== MSMEG_6050 Solute-binding lipoprotein in Mycolicibacterium smegmatis ==

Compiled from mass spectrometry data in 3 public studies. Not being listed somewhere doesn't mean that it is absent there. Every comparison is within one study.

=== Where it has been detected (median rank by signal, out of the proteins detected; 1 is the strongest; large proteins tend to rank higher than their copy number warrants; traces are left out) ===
cultured cells [#780 of 3600 (3 studies, 240 to 1000)]

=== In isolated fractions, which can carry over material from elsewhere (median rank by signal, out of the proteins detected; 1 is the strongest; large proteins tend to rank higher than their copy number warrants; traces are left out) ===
cultured cells, ribosomes [#210 of 3100 (1 study)]

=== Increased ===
zinc-limited vs zinc-replete medium [Mycolicibacterium smegmatis mc2155 wild-type cultures]: quantified only in WT zinc-limited (n=3)